RASA3 (Uncharacterized protein), Gallus gallus

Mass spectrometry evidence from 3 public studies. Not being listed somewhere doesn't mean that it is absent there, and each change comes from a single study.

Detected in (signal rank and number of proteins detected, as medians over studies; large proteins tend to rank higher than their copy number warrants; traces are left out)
  brain [#2900 of 6300 (1 study)]
  chondrogenic micromass culture [#3100 of 5900 (1 study)]

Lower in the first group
  day 15 vs day 1 of chondrogenic culture [chondrogenic micromass cultures from chicken embryonic limb bud chondroprogenitor cells]: 2.9× (n=3)
  day 6 vs day 1 of chondrogenic culture [chondrogenic micromass cultures from chicken embryonic limb bud chondroprogenitor cells]: 1.7× (n=3)

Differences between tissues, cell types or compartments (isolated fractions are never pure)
  migrasomes (collagen) vs cell body [Gallus gallus embryo cells]: 2.6× higher (n=3)